== Protein changes in human coronary artery endothelial cells after seven days at 1% versus 20% oxygen (rows 1–359 of 719) ==

Primary human coronary artery endothelial cells were cultured for seven days under 1% oxygen (hypoxia) or ambient 20% oxygen, and whole lysates including the deposited extracellular matrix were compared. Prolonged low oxygen stabilises the transcription factor HIF-1α and is used here to model the hypoxic environment of advanced atherosclerotic plaques, where it is linked to endothelial dysfunction and inflammatory activation. All cultures derive from one donor, so differences between individuals are not represented.

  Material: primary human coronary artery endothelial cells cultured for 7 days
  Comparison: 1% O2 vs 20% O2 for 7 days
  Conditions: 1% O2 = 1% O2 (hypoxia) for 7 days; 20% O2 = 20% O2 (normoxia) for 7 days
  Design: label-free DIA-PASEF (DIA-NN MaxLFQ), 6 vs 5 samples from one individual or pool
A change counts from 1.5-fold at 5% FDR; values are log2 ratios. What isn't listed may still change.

Of 4849 proteins compared, 514 were higher and 205 lower in “1% O2” than in “20% O2”.

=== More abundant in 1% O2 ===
symbol	protein name	log2 fold change	consistent replicates	q
SLC38A2	Sodium-coupled neutral amino acid symporter 2	+4.2	4/4	4e-08
TIMP2	Metalloproteinase inhibitor 2	+4.2	6/6	9e-13
LAPTM4A	Lysosomal-associated transmembrane protein 4A	+4.2	6/6	7e-11
ICAM1	Intercellular adhesion molecule 1	+4.2	6/6	1e-12
NDFIP1	NEDD4 family-interacting protein 1	+4.2	6/6	4e-11
LRP10	Low-density lipoprotein receptor-related protein 10	+3.9	6/6	7e-11
PLSCR4	Phospholipid scramblase 4	+3.2	4/4	3e-07
SQSTM1	Sequestosome-1	+3.2	6/6	1e-11
F2R	Proteinase-activated receptor 1	+3.2	6/6	1e-08
ITM2B	Integral membrane protein 2B	+3.0	6/6	3e-12
FDFT1	Squalene synthase	+3.0	6/6	1e-10
SERINC1	Serine incorporator 1	+2.9	6/6	5e-07
PTTG1IP	Pituitary tumor-transforming gene 1 protein-interacting protein	+2.9	6/6	3e-11
LDLR	Low-density lipoprotein receptor	+2.9	6/6	2e-07
IL6ST	Interleukin-6 receptor subunit beta	+2.8	6/6	3e-11
TTYH3	Protein tweety homolog 3	+2.8	6/6	3e-11
TNFRSF10B	Tumor necrosis factor receptor superfamily member 10B	+2.8	6/6	6e-14
MMP2	72 kDa type IV collagenase	+2.7	6/6	1e-12
FTH1	Ferritin heavy chain	+2.7	6/6	2e-13
NRP2	Neuropilin-2	+2.6	6/6	3e-08
GJA1	Gap junction alpha-1 protein	+2.6	6/6	1e-12
CD63	CD63 antigen	+2.6	6/6	9e-14
APOE	Apolipoprotein E	+2.4	6/6	4e-10
FTL	Ferritin light chain	+2.4	6/6	3e-11
MMP14	Matrix metalloproteinase-14	+2.4	6/6	1e-13
APLP2	Amyloid beta precursor like protein 2	+2.4	6/6	1e-13
DHCR24	Delta(24)-sterol reductase	+2.4	6/6	5e-12
TGFBR2	TGF-beta receptor type-2	+2.3	6/6	2e-06
SDCBP	Syntenin-1	+2.3	6/6	6e-14
KDR	Vascular endothelial growth factor receptor 2	+2.3	6/6	1e-11
TSPAN6	Tetraspanin-6	+2.3	6/6	1e-07
FADS2	Acyl-CoA 6-desaturase	+2.2	6/6	1e-08
MFGE8	Lactadherin	+2.2	6/6	5e-10
GLMP	Glycosylated lysosomal membrane protein	+2.2	4/4	5e-07
SLC7A11	Cystine/glutamate transporter	+2.2	6/6	2e-10
IFITM3	Interferon-induced transmembrane protein 3	+2.2	4/4	2e-06
RHOB	Rho-related GTP-binding protein RhoB	+2.2	6/6	1e-12
TPBG	Trophoblast glycoprotein	+2.2	6/6	2e-06
NDRG4	Protein NDRG4	+2.1	4/4	8e-06
ACAT2	Acetyl-CoA acetyltransferase, cytosolic	+2.1	6/6	6e-14
MYCT1	Myc target protein 1	+2.1	6/6	1e-11
ATP1B1	Sodium/potassium-transporting ATPase subunit beta-1	+2.0	6/6	2e-10
CCPG1	Cell cycle progression protein 1	+2.0	6/6	6e-08
TPRG1L	Tumor protein p63-regulated gene 1-like protein	+2.0	6/6	8e-12
ACVRL1	Activin receptor type-1-like	+2.0	6/6	4e-09
HHIP	Hedgehog-interacting protein	+2.0	6/6	2e-11
TSPAN14	Tetraspanin-14	+2.0	6/6	3e-08
TMEM106B	Transmembrane protein 106B	+2.0	6/6	2e-09
CRIM1	Cysteine-rich motor neuron 1 protein	+1.9	6/6	5e-07
CALCOCO2	Calcium-binding and coiled-coil domain-containing protein 2	+1.9	6/6	3e-06
DHCR7	7-dehydrocholesterol reductase	+1.9	6/6	4e-10
MSMO1	Methylsterol monooxygenase 1	+1.8	6/6	6e-08
MCOLN1	Mucolipin-1	+1.8	6/6	0.0005
PI4K2A	Phosphatidylinositol 4-kinase type 2-alpha	+1.8	6/6	4e-10
PLPP3	Phospholipid phosphatase 3	+1.8	6/6	2e-07
SLC3A2	Amino acid transporter heavy chain SLC3A2	+1.8	6/6	1e-12
PTPRB	Receptor-type tyrosine-protein phosphatase beta	+1.8	6/6	2e-12
MPZL1	Myelin protein zero-like protein 1	+1.8	6/6	3e-10
NPC1	NPC intracellular cholesterol transporter 1	+1.8	6/6	1e-08
CD151	CD151 antigen	+1.7	6/6	6e-14
TSPAN9	Tetraspanin-9	+1.7	6/6	2e-09
PIP4P1	Type 1 phosphatidylinositol 4,5-bisphosphate 4-phosphatase	+1.7	4/4	0.0002
IDI1	Isopentenyl-diphosphate Delta-isomerase 1	+1.7	6/6	6e-12
NMRAL1	NmrA-like family domain-containing protein 1	+1.7	2/2	0.01
LAMP1	Lysosome-associated membrane glycoprotein 1	+1.7	6/6	1e-13
MVK	Mevalonate kinase	+1.7	6/6	1e-05
CD46	Membrane cofactor protein	+1.7	6/6	1e-08
LSS	Lanosterol synthase	+1.7	6/6	1e-11
GRN	Progranulin	+1.7	6/6	2e-10
PKP2	Plakophilin-2	+1.7	6/6	1e-05
SLC26A2	Sulfate transporter	+1.7	4/4	0.002
CYP51A1	Lanosterol 14-alpha demethylase	+1.6	6/6	5e-08
MVD	Diphosphomevalonate decarboxylase	+1.6	6/6	4e-11
FZD6	Frizzled-6	+1.6	6/6	6e-07
STAT1	Signal transducer and activator of transcription 1-alpha/beta	+1.6	6/6	3e-13
SLC44A1	Choline transporter-like protein 1	+1.6	6/6	1e-07
SPPL2A	Signal peptide peptidase-like 2A	+1.6	6/6	3e-10
JAK1	Tyrosine-protein kinase JAK1	+1.6	6/6	7e-13
SLC11A2	Natural resistance-associated macrophage protein 2	+1.6	5/5	8e-06
ALCAM	CD166 antigen	+1.6	6/6	3e-11
CD9	CD9 antigen	+1.6	6/6	5e-10
ADGRG1	Adhesion G-protein coupled receptor G1	+1.6	6/6	9e-08
SULT1E1	Sulfotransferase 1E1	+1.5	6/6	5e-11
APP	Amyloid-beta precursor protein	+1.5	6/6	2e-11
MAP1LC3A	Microtubule-associated protein 1 light chain 3 alpha	+1.5	6/6	9e-11
LAMP2	Lysosome-associated membrane glycoprotein 2	+1.5	6/6	5e-12
SLC12A2	Solute carrier family 12 member 2	+1.5	6/6	1e-09
RHOJ	Rho-related GTP-binding protein RhoJ	+1.5	6/6	4e-08
SLC30A1	Proton-coupled zinc antiporter SLC30A1	+1.5	6/6	2e-10
ATP13A3	Polyamine-transporting ATPase 13A3	+1.5	6/6	2e-05
NAGPA	N-acetylglucosamine-1-phosphodiester alpha-N-acetylglucosaminidase	+1.5	6/6	0.0001
BECN1	Beclin-1	+1.5	4/4	0.01
IGF2R	Cation-independent mannose-6-phosphate receptor	+1.5	6/6	3e-12
ADAM10	Disintegrin and metalloproteinase domain-containing protein 10	+1.5	6/6	4e-11
MAP1LC3B2/MAP1LC3B	Microtubule-associated protein 1 light chain 3 beta 2	+1.4	6/6	1e-08
SLC44A2	Choline transporter-like protein 2	+1.4	6/6	4e-08
CD81	CD81 antigen	+1.4	6/6	5e-12
MMAB	Corrinoid adenosyltransferase MMAB	+1.4	6/6	7e-06
RALA	Ras-related protein Ral-A	+1.4	6/6	4e-12
FCGRT	IgG receptor FcRn large subunit p51	+1.4	6/6	2e-10
PTPRK	Receptor-type tyrosine-protein phosphatase kappa	+1.4	6/6	2e-06
STOM	Stomatin	+1.4	6/6	6e-13
GABARAP/GABARAPL1	Gamma-aminobutyric acid receptor-associated protein	+1.4	6/6	9e-06
PCDH10	Protocadherin-10	+1.4	6/6	5e-08
THBS1	Thrombospondin-1	+1.4	6/6	6e-12
POLD1	DNA polymerase delta catalytic subunit	+1.4	5/5	2e-11
HTRA1	Serine protease HTRA1	+1.4	6/6	4e-11
WWP2	NEDD4-like E3 ubiquitin-protein ligase WWP2	+1.4	6/6	3e-06
FASN	Fatty acid synthase	+1.4	6/6	9e-14
CLEC14A	C-type lectin domain family 14 member A	+1.4	6/6	3e-10
ADAM9	Disintegrin and metalloproteinase domain-containing protein 9	+1.4	6/6	1e-10
PLSCR3	Phospholipid scramblase 3	+1.4	6/6	0.0005

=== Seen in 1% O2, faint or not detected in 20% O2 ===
symbol	name	replicates detected
TSPAN3	Tetraspanin-3	6/6
TMEM59	Transmembrane protein 59	6/6
EDIL3	EGF-like repeat and discoidin I-like domain-containing protein 3	6/6
FLRT2	Leucine-rich repeat transmembrane protein FLRT2	6/6
SCD	Stearoyl-CoA desaturase	6/6
NSG1	Neuronal vesicle trafficking-associated protein 1	6/6
SYT11	Synaptotagmin-11	6/6
SQLE	Squalene monooxygenase	6/6
BACE2	Beta-secretase 2	6/6
PGAP6	Post-GPI attachment to proteins factor 6	6/6
TCN2	Transcobalamin-2	6/6
RNF149	E3 ubiquitin-protein ligase RNF149	6/6
IFNGR1	Interferon gamma receptor 1	6/6
TMBIM1	Protein lifeguard 3	6/6
NCOA4	Nuclear receptor coactivator 4	6/6
TAX1BP1	Tax1-binding protein 1	6/6
SLC43A2	Large neutral amino acids transporter small subunit 4	6/6
FLT1	Vascular endothelial growth factor receptor 1	6/6
SLC7A2	Cationic amino acid transporter 2	6/6
SLC20A1	Sodium-dependent phosphate transporter 1	6/6
IL13RA1	Interleukin-13 receptor subunit alpha-1	6/6
PROS1	Vitamin K-dependent protein S	6/6
ANTXR1	Anthrax toxin receptor 1	6/6
DDR2	Discoidin domain-containing receptor 2	6/6
COL2A1	Collagen alpha-1(II) chain	6/6
CD320	CD320 antigen	5/6
ACVR1	Activin receptor type-1	6/6
FZD4	Frizzled-4	6/6
NTN4	Netrin-4	5/6
FADS1	Acyl-CoA (8-3)-desaturase	5/6
GJA5	Gap junction alpha-5 protein	6/6
NBR1	Next to BRCA1 gene 1 protein	6/6
SERPINE2	Glia-derived nexin	6/6
SERINC3	Serine incorporator 3	6/6
RNF144B	E3 ubiquitin-protein ligase RNF144B	6/6
GINM1	Glycoprotein integral membrane protein 1	6/6
KHDRBS3	KH domain-containing, RNA-binding, signal transduction-associated protein 3	6/6
KIRREL1	Kin of IRRE-like protein 1	6/6
CALCOCO1	Calcium-binding and coiled-coil domain-containing protein 1	6/6
SEMA4C	Semaphorin-4C	5/6
TMEM127	Transmembrane protein 127	5/6
DERL2	Derlin-2	5/6
IFITM2	Interferon-induced transmembrane protein 2	6/6
TNIP1	TNFAIP3-interacting protein 1	6/6
VANGL1	Vang-like protein 1	6/6
SLC38A7	Sodium-coupled neutral amino acid transporter 7	6/6
UGCG	Ceramide glucosyltransferase	6/6
CD274	Programmed cell death 1 ligand 1	5/6
TIMP3	Metalloproteinase inhibitor 3	6/6
C1QTNF5	Complement C1q tumor necrosis factor-related protein 5	6/6
PLEKHB2	Pleckstrin homology domain-containing family B member 2	6/6
SLC15A4	Solute carrier family 15 member 4	6/6
FBN1	Fibrillin-1	6/6
CYBRD1	Plasma membrane ascorbate-dependent reductase CYBRD1	6/6
GASK1B	Golgi-associated kinase 1B	6/6
LRIG1	Leucine-rich repeats and immunoglobulin-like domains protein 1	6/6
DVL2	Segment polarity protein dishevelled homolog DVL-2	6/6
CSNK1G1	Casein kinase I isoform gamma-1	5/6
SELE	E-selectin	5/6
SPPL2B	Signal peptide peptidase-like 2B	6/6
SEC11C	Signal peptidase complex catalytic subunit SEC11C	5/6
BACE1	Beta-secretase 1	5/6
IL4R	Interleukin-4 receptor subunit alpha	5/6
HEG1	Protein HEG homolog 1	5/6
RNF13	E3 ubiquitin-protein ligase RNF13	5/6
B4GALT5	Beta-1,4-galactosyltransferase 5	5/6
TMEM248	Transmembrane protein 248	5/6
TSPAN4	Tetraspanin-4	5/6
MEGF9	Multiple epidermal growth factor-like domains protein 9	5/6
NDFIP2	NEDD4 family-interacting protein 2	6/6
PAM	Peptidyl-glycine alpha-amidating monooxygenase	5/6
SLC26A11	Sodium-independent sulfate anion transporter	6/6
LY96	Lymphocyte antigen 96	6/6
MFAP3	Microfibril-associated glycoprotein 3	6/6
MTMR10	Myotubularin-related protein 10	6/6
ARRDC3	Arrestin domain-containing protein 3	6/6
PCDH7	Protocadherin-7	6/6
ITGB4	Integrin beta-4	5/6
SLC38A1	Sodium-coupled neutral amino acid symporter 1	5/6
TNFRSF21	Tumor necrosis factor receptor superfamily member 21	6/6
CERK	Ceramide kinase	6/6
PLXNA4	Plexin-A4	5/6
SLC35F2	Solute carrier family 35 member F2	5/6
IGSF8	Immunoglobulin superfamily member 8	5/6
IRF6	Interferon regulatory factor 6	5/6
IGF1R	Insulin-like growth factor 1 receptor	5/6
NPDC1	Neural proliferation differentiation and control protein 1	5/6
HMGCR	3-hydroxy-3-methylglutaryl-coenzyme A reductase	6/6
SGCE	Epsilon-sarcoglycan	6/6
NECTIN3	Nectin-3	5/6
BMP6	Bone morphogenetic protein 6	5/6
RNF11	RING finger protein 11	5/6

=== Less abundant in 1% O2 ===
gene	name	log2 fold change	consistent replicates	q
CTSZ	Cathepsin Z	-2.2	6/6	5e-13
LGMN	Legumain	-2.0	6/6	1e-10
COL18A1	Collagen alpha-1(XVIII) chain	-1.9	6/6	1e-11
TPP1	Tripeptidyl-peptidase 1	-1.7	6/6	6e-12
FLI1	Friend leukemia integration 1 transcription factor	-1.6	4/4	0.006
VWF	von Willebrand factor	-1.6	6/6	2e-12
CTSC	Dipeptidyl peptidase 1	-1.6	6/6	1e-10
TAGLN	Transgelin	-1.5	6/6	3e-10
NES	Nestin	-1.5	6/6	1e-13
CISD1	CDGSH iron-sulfur domain-containing protein 1	-1.4	5/5	3e-05
PPT1	Palmitoyl-protein thioesterase 1	-1.4	6/6	1e-10
GPC1	Glypican-1	-1.4	4/4	1e-05
DPP7	Dipeptidyl peptidase 2	-1.3	6/6	2e-09
GBP2	Guanylate-binding protein 2	-1.3	3/3	0.0001
GAA	Lysosomal alpha-glucosidase	-1.3	6/6	3e-09
NARS2	Asparaginyl-tRNA synthetase	-1.2	2/2	0.05
TBXAS1	Thromboxane-A synthase	-1.2	6/6	8e-08
GLB1	Beta-galactosidase	-1.2	6/6	6e-10
SRPX	Sushi repeat-containing protein SRPX	-1.2	6/6	8e-11
SYTL4	Synaptotagmin-like protein 4	-1.2	2/2	0.05
SIAE	Sialate O-acetylesterase	-1.2	4/4	0.0005
CD93	Complement component C1q receptor	-1.1	6/6	1e-07
PDLIM1	PDZ and LIM domain protein 1	-1.1	6/6	3e-11
ARSA	Arylsulfatase A	-1.1	6/6	1e-07
UBE2J1	Ubiquitin-conjugating enzyme E2 J1	-1.1	3/3	0.007
PPAT	Amidophosphoribosyltransferase	-1.1	6/6	0.0001
TOMM7	Mitochondrial import receptor subunit TOM7 homolog	-1.0	5/5	1e-05
NOLC1	Nucleolar and coiled-body phosphoprotein 1	-1.0	6/6	2e-07
MED17	Mediator of RNA polymerase II transcription subunit 17	-1.0	4/4	0.02
CGNL1	Cingulin-like protein 1	-1.0	6/6	4e-05
KRT19	Keratin, type I cytoskeletal 19	-1.0	5/5	5e-05
UBR5	E3 ubiquitin-protein ligase UBR5	-1.0	3/3	0.003
DDX21	Nucleolar RNA helicase 2	-1.0	6/6	7e-10
NDUFA4	Cytochrome c oxidase subunit NDUFA4	-1.0	6/6	2e-08
SPATS2	Spermatogenesis-associated serine-rich protein 2	-1.0	6/6	0.0001
CTSB	Cathepsin B	-1.0	6/6	1e-09
GBA2	Non-lysosomal glucosylceramidase	-1.0	3/3	0.01
PIH1D1	PIH1 domain-containing protein 1	-1.0	3/3	0.007
SREK1	Splicing regulatory glutamine/lysine-rich protein 1	-1.0	2/2	0.03
GGH	Gamma-glutamyl hydrolase	-1.0	6/6	1e-06
SLX9	Ribosome biogenesis protein SLX9 homolog	-0.9	2/2	0.02
MPG	DNA-3-methyladenine glycosylase	-0.9	6/6	2e-07
GFPT2	Glutamine--fructose-6-phosphate aminotransferase [isomerizing] 2	-0.9	5/5	0.004
RPL22L1	Ribosomal protein eL22-like	-0.9	6/6	0.0004
CTSA	Lysosomal protective protein	-0.9	6/6	4e-08
ACE	Angiotensin-converting enzyme	-0.9	5/5	0.0003
NAGA	Alpha-N-acetylgalactosaminidase	-0.9	6/6	4e-05
LDAH	Lipid droplet-associated hydrolase	-0.9	4/4	0.001
PLEK2	Pleckstrin-2	-0.9	2/2	0.02
CAND2	Cullin-associated NEDD8-dissociated protein 2	-0.9	3/3	0.008
AFAP1L1	Actin filament-associated protein 1-like 1	-0.9	6/6	2e-05
MTA1	Metastasis-associated protein MTA1	-0.9	6/6	0.0003
TIMM13	Mitochondrial import inner membrane translocase subunit Tim13	-0.9	6/6	2e-05
LXN	Latexin	-0.9	6/6	0.0002
HMBS	Porphobilinogen deaminase	-0.9	6/6	0.004
ALDH6A1	Methylmalonate-semialdehyde/malonate-semialdehyde dehydrogenase [acylating], mitochondrial	-0.9	6/6	5e-07
GUSB	Beta-glucuronidase	-0.9	2/2	0.003
NOP53	Ribosome biogenesis protein NOP53	-0.9	4/4	0.0008
MYCBP	c-Myc-binding protein	-0.8	5/5	3e-06
TRIR	Telomerase RNA component interacting RNase	-0.8	5/5	0.0008
PRCP	Lysosomal Pro-X carboxypeptidase	-0.8	6/6	1e-09
GM2A	Ganglioside GM2 activator	-0.8	6/6	8e-05
SELENOH	Selenoprotein H	-0.8	5/5	0.0001
PALD1	Paladin	-0.8	3/3	0.005
GNG5	Guanine nucleotide-binding protein G(I)/G(S)/G(O) subunit gamma-5	-0.8	6/6	1e-05
JUN	Transcription factor Jun	-0.8	2/2	0.008
APOBEC3C	DNA dC->dU-editing enzyme APOBEC-3C	-0.8	6/6	8e-05
TOP1	DNA topoisomerase 1	-0.8	6/6	4e-07
NPM3	Nucleoplasmin-3	-0.8	6/6	6e-07
NDUFB1	NADH dehydrogenase [ubiquinone] 1 beta subcomplex subunit 1	-0.8	3/3	0.001
MIF	Macrophage migration inhibitory factor	-0.8	6/6	8e-06
CDK2AP1	Cyclin-dependent kinase 2-associated protein 1	-0.8	6/6	0.002
POLR1B	DNA-directed RNA polymerase I subunit RPA2	-0.8	4/4	0.01
THOC3	THO complex subunit 3	-0.8	6/6	0.002
USP10	Ubiquitin carboxyl-terminal hydrolase 10	-0.8	6/6	4e-06
CADPS2	Calcium-dependent secretion activator 2	-0.8	3/3	0.006
QTRT2	Queuine tRNA-ribosyltransferase accessory subunit 2	-0.8	4/4	0.02
CLNS1A	Methylosome subunit pICln	-0.8	6/6	0.0004
DDX50	ATP-dependent RNA helicase DDX50	-0.8	6/6	3e-05
METTL26	Methyltransferase-like 26	-0.8	6/6	3e-06
WDR36	WD repeat-containing protein 36	-0.8	6/6	0.0004
CARS2	Probable cysteine--tRNA ligase, mitochondrial	-0.8	6/6	0.001
SCPEP1	Retinoid-inducible serine carboxypeptidase	-0.8	6/6	3e-05
ATXN10	Ataxin-10	-0.7	6/6	7e-06
SGSH	N-sulphoglucosamine sulphohydrolase	-0.7	6/6	7e-07
FABP5	Fatty acid-binding protein 5	-0.7	6/6	3e-08
MLLT11	Protein AF1q	-0.7	3/3	0.002
BMS1	Ribosome biogenesis protein BMS1 homolog	-0.7	6/6	0.0003
MMRN1	Multimerin-1	-0.7	6/6	2e-09
ATP5MJ	ATP synthase F(0) complex subunit j, mitochondrial	-0.7	5/5	0.0004
SMPD1	Sphingomyelin phosphodiesterase	-0.7	6/6	0.0002
DCPS	m7GpppX diphosphatase	-0.7	5/5	0.0003
ISYNA1	Inositol-3-phosphate synthase 1	-0.7	6/6	3e-06
CWC27	Spliceosome-associated protein CWC27 homolog	-0.7	4/4	0.02
NOL6	Nucleolar protein 6	-0.7	6/6	0.0008
PCCA	Propionyl-CoA carboxylase alpha chain, mitochondrial	-0.7	6/6	0.0003
ZNF185	Zinc finger protein 185	-0.7	6/6	1e-06
HIGD2A	HIG1 domain family member 2A, mitochondrial	-0.7	6/6	0.0005
SLC4A7	Sodium bicarbonate cotransporter 3	-0.7	6/6	0.0007
FKBP4	Peptidyl-prolyl cis-trans isomerase FKBP4	-0.7	6/6	4e-08
BCCIP	BRCA2 and CDKN1A-interacting protein	-0.7	6/6	0.001
CMBL	Carboxymethylenebutenolidase homolog	-0.7	6/6	9e-05
LDB2	LIM domain-binding protein 2	-0.7	3/3	0.007
CEP170	Centrosomal protein of 170 kDa	-0.7	6/6	1e-07
GIMAP4	GTPase IMAP family member 4	-0.7	6/6	8e-05
EIF4A2	Eukaryotic initiation factor 4A-II	-0.7	6/6	0.0002
AUP1	Lipid droplet-regulating VLDL assembly factor AUP1	-0.7	4/4	0.03
GNL2	Nucleolar GTP-binding protein 2	-0.7	6/6	0.004
ALDH1A3	Retinaldehyde dehydrogenase 3	-0.7	6/6	0.0004
RIDA	2-iminobutanoate/2-iminopropanoate deaminase	-0.7	5/5	0.01
TGFBI	Transforming growth factor-beta-induced protein ig-h3	-0.7	6/6	5e-06
GRK5	G protein-coupled receptor kinase 5	-0.7	4/5	0.03

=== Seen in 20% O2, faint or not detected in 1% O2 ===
symbol	description	replicates detected
ANGPT2	Angiopoietin-2	5/5
ATE1	Arginyl-tRNA--protein transferase 1	4/5
SMTN	Smoothelin	5/5
PPT2	Lysosomal thioesterase PPT2	5/5
GMFG	Glia maturation factor gamma	5/5
MTFR1L	Mitochondrial fission regulator 1-like	4/5
MTCL1	Microtubule cross-linking factor 1	4/5
CHURC1	Protein Churchill	4/5
COA6	Cytochrome c oxidase assembly factor 6 homolog	4/5
ERI1	3'-5' exoribonuclease 1	4/5
IVNS1ABP	Influenza virus NS1A-binding protein	5/5
FBXO22	F-box only protein 22	5/5
NUDT10/NUDT11	Diphosphoinositol polyphosphate phosphohydrolase 3-alpha	5/5
DNMT1	DNA (cytosine-5)-methyltransferase 1	4/5
UTP11	Probable U3 small nucleolar RNA-associated protein 11	4/5
TRMT2A	tRNA (uracil-5-)-methyltransferase homolog A	4/5
Mgu	Uroporphyrinogen-III synthase	4/5
MYO1B	Unconventional myosin-Ib	5/5
BRD3	Bromodomain-containing protein 3	4/5
TTC4	Tetratricopeptide repeat protein 4	4/5
KRI1	Protein KRI1 homolog	4/5
GPALPP1	GPALPP motifs-containing protein 1	4/5
PBK	Lymphokine-activated killer T-cell-originated protein kinase	4/5
SMYD3	Histone-lysine N-methyltransferase SMYD3	4/5
EHMT1	Histone-lysine N-methyltransferase EHMT1	5/5
GCAT	2-amino-3-ketobutyrate coenzyme A ligase, mitochondrial	4/5
PHIP	PH-interacting protein	5/5
GPN3	GPN-loop GTPase 3	4/5
TERF2IP	Telomeric repeat-binding factor 2-interacting protein 1	4/5
VEPH1	Ventricular zone-expressed PH domain-containing protein homolog 1	5/5
CEP41	Centrosomal protein of 41 kDa	5/5
SDHAF2	Succinate dehydrogenase assembly factor 2, mitochondrial	5/5
DHPS	Deoxyhypusine synthase	5/5
LPCAT4	Lysophospholipid acyltransferase LPCAT4	4/5
MED23	Mediator of RNA polymerase II transcription subunit 23	5/5
PCDH12	Protocadherin-12	4/5
CWC22	Pre-mRNA-splicing factor CWC22 homolog	4/5
LHPP	Phospholysine phosphohistidine inorganic pyrophosphate phosphatase	4/5
PDCD2L	Programmed cell death protein 2-like	4/5
RB1	Retinoblastoma-associated protein	5/5
HERC1	Probable E3 ubiquitin-protein ligase HERC1	5/5
VASH1	Tubulinyl-Tyr carboxypeptidase 1	4/5
KYAT1	Kynurenine--oxoglutarate transaminase 1	4/5

Among the increases are the inflammatory adhesion molecule ICAM1, the matrix proteases MMP2 and MMP14 with their inhibitor TIMP2, ferritin heavy and light chains, and several sterol-synthesis enzymes (squalene synthase, squalene monooxygenase, DHCR24) along with stearoyl-CoA desaturase and the LDL receptor, consistent with a sterol-regulatory response. Many lysosomal hydrolases (cathepsin Z, legumain, tripeptidyl-peptidase 1, PPT1, acid alpha-glucosidase, beta-galactosidase) are lower, as are the endothelial proteins von Willebrand factor, FLI1 and CD93, while angiopoietin-2 was not detected under hypoxia. Because the cells come from a single donor, these changes may not generalise to all coronary endothelium.